# Dynlrb2 Dynein light chain roadblock in Rattus norvegicus [D4A0A0]

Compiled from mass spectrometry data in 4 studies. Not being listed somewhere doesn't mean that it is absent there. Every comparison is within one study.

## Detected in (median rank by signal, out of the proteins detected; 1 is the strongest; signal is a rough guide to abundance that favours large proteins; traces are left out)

spermatids	#600 of 4200 (1 study)
bronchoalveolar lavage fluid	#400 of 1100 (1 study)
spermatocytes	#800 of 4300 (1 study)
testis	#890 of 4400 (2 studies, 870 to 910)
Sertoli cells	#1700 of 4400 (1 study)

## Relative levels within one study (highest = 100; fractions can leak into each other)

testis 100, lung 7

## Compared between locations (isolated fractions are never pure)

Rattus norvegicus | testis vs kidney | quantified only in testis (n=4)